**Putative antitoxin VapB36 (vapB36) in Mycobacterium tuberculosis**

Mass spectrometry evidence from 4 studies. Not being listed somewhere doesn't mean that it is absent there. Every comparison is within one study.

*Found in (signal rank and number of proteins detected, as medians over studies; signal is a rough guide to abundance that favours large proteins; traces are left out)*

- cultured cells  #940 of 2100 (3 studies, 600 to 1100)

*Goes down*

- cell lysate of Mycobacterium tuberculosis clinical isolate S169 cultures | acid stress pH 4.5 vs pH 6.5 | 2.8x (n=3)
- culture filtrate of Mycobacterium tuberculosis clinical isolate S169 cultures | acid stress pH 4.5 vs pH 6.5 | 1.8x (n=3)